# yaaR – Uncharacterized protein YaaR in Bacillus subtilis

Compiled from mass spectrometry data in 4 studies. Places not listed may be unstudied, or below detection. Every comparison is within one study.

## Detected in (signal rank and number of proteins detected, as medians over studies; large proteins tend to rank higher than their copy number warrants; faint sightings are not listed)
• cultured cells; #870 of 2000 (2 studies, 640 to 1100)
• pellicle biofilm; #1700 of 2500 (1 study)

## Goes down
• 3% ethanol (60 min) vs untreated, in stressosome deletion strain, in Bacillus subtilis PY79 cells with clean deletion of rsbRA-rsbS and all other stressosome components: 1.7-fold (n=3)
• transition phase vs late exponential phase, wild type, in Bacillus subtilis 168 cells grown in LB: 2-fold (n=4)